Dipeptide transport system permease protein DppC (dppC) in Escherichia coli

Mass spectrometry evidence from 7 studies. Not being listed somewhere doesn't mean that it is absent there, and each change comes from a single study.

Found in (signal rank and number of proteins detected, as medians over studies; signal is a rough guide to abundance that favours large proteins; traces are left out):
- cultured cells — no. 1300 of 2300 (4 studies, 1100 to 1800)

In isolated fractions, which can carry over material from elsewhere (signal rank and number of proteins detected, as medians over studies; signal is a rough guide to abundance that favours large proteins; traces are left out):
- cultured cells, protein aggregates — no. 380 of 2400 (1 study)

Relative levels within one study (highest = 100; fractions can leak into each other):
- fractions of cultured cells: membrane vesicles, gradient fraction 4 100, membrane vesicles, gradient fraction 3 96, membrane vesicles, gradient fraction 2 82, membrane vesicles, gradient fraction 5 81, down to membrane vesicles 51

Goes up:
- Escherichia coli K-12 cells | norvaline added vs no addition, editing-deficient IleRS | 1.6x (n=4)
- Escherichia coli K-12 MG1655 cells grown in Gutnick minimal medium and nitrogen-starved for 24 h | hfq deletion vs wild type | 2x (n=3)

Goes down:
- Escherichia coli K-12 MG1655 cultures | lon E240K suppressor vs rnpA49 parent, both at 30 C | 2.7x (n=2)
- Escherichia coli K-12 MG1655 cultures | lon E240K suppressor vs rnpA49 parent, both at 40 C | 2.9x (n=2)
- Escherichia coli K-12 MG1655 cultures | 5x rnpA49 amplification vs rnpA49 parent, both at 40 C | 1.9x (n=2)
- soluble fraction of E. coli delta metC cells grown in minimal medium to stationary phase | Resc4 expression vs natural metC expression | 1.5x (n=3)